JEQ12_015043 CD9 antigen, Ovis aries [A0A836D5M0]

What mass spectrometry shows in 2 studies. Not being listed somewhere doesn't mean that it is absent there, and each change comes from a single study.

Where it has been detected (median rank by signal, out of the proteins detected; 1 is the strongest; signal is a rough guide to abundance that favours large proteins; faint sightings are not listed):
lymphatic muscle cells  rank 210 of 770 (1 study)

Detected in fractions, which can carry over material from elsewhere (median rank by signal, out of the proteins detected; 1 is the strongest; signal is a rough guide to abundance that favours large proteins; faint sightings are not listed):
amniotic epithelial cells, culture medium  rank 370 of 2400 (1 study)
amniotic epithelial cells, microvesicle-depleted culture medium  rank 490 of 2100 (1 study)